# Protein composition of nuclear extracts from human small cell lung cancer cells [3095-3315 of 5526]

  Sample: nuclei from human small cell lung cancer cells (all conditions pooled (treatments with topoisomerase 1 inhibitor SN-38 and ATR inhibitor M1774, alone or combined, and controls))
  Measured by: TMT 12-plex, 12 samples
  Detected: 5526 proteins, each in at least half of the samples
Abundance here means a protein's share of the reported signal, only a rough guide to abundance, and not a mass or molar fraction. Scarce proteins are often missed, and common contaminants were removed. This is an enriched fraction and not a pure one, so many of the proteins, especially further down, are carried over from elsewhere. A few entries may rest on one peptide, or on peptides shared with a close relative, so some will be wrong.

Rank,Gene,Share (ppm),Known location
3095,HECTD4,33,membrane
3096,ARID3B,33,nucleus
3097,NDUFS5,33,mitochondrion
3098,ATL3,33,endoplasmic reticulum
3099,SYN1,33,synapse and Golgi
3100,TMEM201,33,nucleus and cytoplasm
3101,GALK1,33,
3102,SMARCAD1,33,nucleus and chromosome
3103,UQCR10,33,mitochondrion
3104,QDPR,33,
3105,TATDN1,33,nucleus
3106,HSDL1,33,mitochondrion
3107,DR1,33,nucleus
3108,TSN,33,cytoplasm and nucleus
3109,RASAL1,33,
3110,USP15,33,cytoplasm and nucleus
3111,ARHGAP4,33,cytoplasm
3112,SPTLC2,33,endoplasmic reticulum
3113,PICK1,33,cytoplasm and perinuclear region
3114,PHRF1,33,
3115,ZBED1,33,nucleus and pml body
3116,TBK1,33,cytoplasm
3117,SORL1,33,Golgi and endosome membrane
3118,ZNF512B,33,nucleus
3119,TMX1,33,endoplasmic reticulum and mitochondrion
3120,ZWINT,33,nucleus and chromosome
3121,EPM2AIP1,33,endoplasmic reticulum
3122,COPS2,33,cytoplasm and nucleus
3123,TIMM9,33,mitochondrion
3124,MT-ATP8,33,mitochondrion
3125,JPH1,33,cell membrane and endoplasmic reticulum
3126,HDGFL3,33,nucleus
3127,PREP,33,cytoplasm
3128,PRMT6,33,nucleus
3129,PPP4R1,33,
3130,RNASEH2C,33,nucleus
3131,LZTS2,33,cytoplasm and cytoskeleton
3132,SCOC,33,Golgi and cytoplasm
3133,BLOC1S1,33,mitochondrion and cytoplasm
3134,STK10,32,cell membrane
3135,NR2C2,32,nucleus
3136,DPCD,32,
3137,DCUN1D5,32,nucleus and cytoplasm
3138,AIDA,32,
3139,BIRC5,32,cytoplasm and nucleus
3140,MRPL55,32,mitochondrion
3141,CDK2AP1,32,nucleus and chromosome
3142,TRMT6,32,nucleus
3143,LSM14A,32,cytoplasm and p-body
3144,EPS15,32,cytoplasm and cell membrane
3145,AHCYL1,32,endoplasmic reticulum and cytoplasm
3146,SCAMP1,32,Golgi and recycling endosome membrane
3147,NEDD4L,32,cytoplasm and Golgi
3148,NUDT15,32,
3149,CFAP298,32,cytoplasm and cytoskeleton
3150,ATAD2B,32,nucleus
3151,CHD1L,32,nucleus and chromosome
3152,POP7,32,nucleus and nucleolus
3153,NDE1,32,cytoplasm and cytoskeleton
3154,GIGYF2,32,
3155,LRPAP1,32,rough endoplasmic reticulum lumen and endoplasmic reticulum
3156,FKBP1A,32,cytoplasm and cytosol
3157,POGLUT3,32,endoplasmic reticulum
3158,C19orf25,32,
3159,DHX40,32,
3160,ARID3A,32,nucleus and cytoplasm
3161,GNAQ,32,cell membrane and Golgi
3162,RAD9A,32,nucleus
3163,CCDC43,32,
3164,TIPRL,32,cytoplasm
3165,PRR3,32,
3166,EPB41L1,32,cytoplasm and cytoskeleton
3167,GPX7,32,secreted
3168,RPS19BP1,32,nucleus and nucleolus
3169,RAB4A,32,membrane and cytoplasm
3170,POLR1E,32,nucleus and nucleolus
3171,NAE1,32,cell membrane
3172,PPIH,32,nucleus and cytoplasm
3173,C1orf122,32,
3174,SEZ6L2,32,cell membrane and endoplasmic reticulum
3175,EXOC6B,32,
3176,SCAP,32,endoplasmic reticulum and Golgi
3177,SURF4,32,endoplasmic reticulum and Golgi
3178,TMEM163,32,cytoplasmic vesicle and secretory vesicle
3179,CCDC97,32,nucleus
3180,GRPEL2,32,mitochondrion
3181,DAG1,31,secreted and extracellular space
3182,SMYD3,31,cytoplasm and nucleus
3183,SLC7A5,31,apical cell membrane and cell membrane
3184,RRBP1,31,endoplasmic reticulum
3185,MCEE,31,mitochondrion
3186,TRAPPC3,31,Golgi and endoplasmic reticulum
3187,LAMTOR5,31,lysosome and cytoplasm
3188,PEX5,31,cytoplasm and cytosol
3189,SLC35B2,31,Golgi
3190,UTP23,31,nucleus and nucleolus
3191,CTPS2,31,
3192,POLR2L,31,nucleus and nucleolus
3193,LDB1,31,nucleus
3194,CEP44,31,cytoplasm and cytoskeleton
3195,ACAD8,31,mitochondrion
3196,MBP,31,myelin membrane and nucleus
3197,DBI,31,endoplasmic reticulum and Golgi
3198,AACS,31,cytoplasm and cytosol
3199,ST18,31,nucleus
3200,XKR7,31,cell membrane
3201,CAMSAP1,31,cytoplasm and cytoskeleton
3202,RASAL2,31,
3203,ZNF280C,31,nucleus
3204,COBLL1,31,
3205,KIF20B,31,nucleus and cytoplasm
3206,TDG,31,nucleus
3207,TRIM33,31,nucleus
3208,DCAF1,31,cytoplasm and nucleus
3209,SRC,31,cell membrane and mitochondrion
3210,TMA16,31,nucleus
3211,MRPS10,31,mitochondrion
3212,H4C7,31,nucleus and chromosome
3213,COPS8,31,cytoplasm and nucleus
3214,ZDHHC5,31,cell membrane and synapse
3215,POLRMT,31,mitochondrion
3216,HSP90AB2P,31,cytoplasm
3217,ECPAS,31,endoplasmic reticulum and endosome
3218,TAF2,31,nucleus
3219,NDUFA12,31,mitochondrion
3220,INPP4A,31,early endosome membrane and recycling endosome membrane
3221,MARCHF5,31,mitochondrion and endoplasmic reticulum
3222,CYBC1,31,endoplasmic reticulum
3223,STYK1,31,membrane
3224,WNK1,31,cytoplasm and nucleus
3225,CHTF18,31,nucleus
3226,RSRC1,30,nucleus and cytoplasm
3227,SRCIN1,30,cytoplasm and cytoskeleton
3228,WASL,30,cytoplasm and cytoskeleton
3229,UACA,30,nucleus and cytoplasm
3230,PIGU,30,endoplasmic reticulum
3231,GBA1,30,lysosome
3232,WASHC4,30,early endosome
3233,ADK,30,nucleus and cytoplasm
3234,RNF25,30,cytoplasm
3235,AIMP2,30,cytoplasm and cytosol
3236,ENSA,30,cytoplasm
3237,LARS2,30,mitochondrion
3238,UBR3,30,membrane
3239,SNF8,30,cytoplasm and endosome membrane
3240,TBCD,30,cell junction and tight junction
3241,PCSK1N,30,secreted and Golgi
3242,COASY,30,cytoplasm and mitochondrion
3243,RAD18,30,nucleus and cytoplasm
3244,HMMR,30,cell surface and cytoplasm
3245,MED8,30,nucleus
3246,AP1G1,30,Golgi and cytoplasmic vesicle
3247,NT5C3A,30,cytoplasm and endoplasmic reticulum
3248,TMEM109,30,nucleus and endoplasmic reticulum
3249,STK32C,30,
3250,POLE3,30,nucleus
3251,TWF2,30,cytoplasm and cytoskeleton
3252,SCAND3,30,nucleus
3253,UBE2G2,30,endoplasmic reticulum and lipid droplet
3254,MRPS18B,30,mitochondrion
3255,SAMD4B,30,cytoplasm and nucleus
3256,ZFP3,30,nucleus
3257,CDIPT,30,endoplasmic reticulum and cell membrane
3258,CELF3,30,nucleus and cytoplasm
3259,OSBPL9,30,late endosome membrane and Golgi
3260,NKAP,30,nucleus
3261,SNAP25,30,cytoplasm and perinuclear region
3262,TSPYL5,30,
3263,GATC,30,mitochondrion
3264,PFDN6,30,
3265,CADPS2,30,cytoplasmic vesicle membrane and synapse
3266,KIF5A,30,cytoplasm and perinuclear region
3267,RNF114,30,cytoplasm and nucleus
3268,STAM,30,cytoplasm and early endosome membrane
3269,NOP53,30,nucleus and nucleolus
3270,TMEM205,30,membrane
3271,TFAP2A,30,nucleus
3272,IFT57,30,cell projection and cilium
3273,CRACD,30,cytoplasm and cytosol
3274,APC,30,cell junction and adherens junction
3275,ADD3,30,cytoplasm and cytoskeleton
3276,MAPK3,30,cytoplasm and nucleus
3277,GNG12,29,cell membrane
3278,ODR4,29,membrane
3279,DOCK6,29,cytoplasm and perinuclear region
3280,THOC3,29,nucleus
3281,BAG4,29,cytoplasm
3282,CYB5B,29,mitochondrion
3283,GTPBP10,29,nucleus and nucleolus
3284,GATB,29,mitochondrion
3285,PNMA2,29,nucleus and nucleolus
3286,GHITM,29,mitochondrion
3287,UBL5,29,cytoplasm and nucleus
3288,RPS6KA1,29,nucleus and cytoplasm
3289,RHOT1,29,mitochondrion
3290,APPL1,29,early endosome membrane and nucleus
3291,ERLEC1,29,endoplasmic reticulum
3292,MYPN,29,cytoplasm and nucleus
3293,ANKFY1,29,cytoplasm and endosome membrane
3294,STX4,29,cell membrane and cell projection
3295,DCTPP1,29,mitochondrion and nucleus
3296,MGME1,29,mitochondrion
3297,ETFDH,29,mitochondrion
3298,SAP30,29,nucleus
3299,BRF1,29,nucleus
3300,CHMP7,29,cytoplasm and nucleus
3301,FAM136A,29,
3302,MICAL1,29,cytoplasm and cytoskeleton
3303,GDPD1,29,cytoplasm and membrane
3304,JMJD1C,29,nucleus
3305,FAF1,29,nucleus
3306,RBM23,29,nucleus
3307,ZFPL1,29,Golgi
3308,ARPC1B,29,cytoplasm and cytoskeleton
3309,TRIO,29,cytoplasm and cell projection
3310,IBA57,29,mitochondrion
3311,AGL,29,cytoplasm
3312,SPRYD4,29,
3313,B4GALT4,29,Golgi and secreted
3314,CCNQ,29,
3315,RFK,29,cytoplasm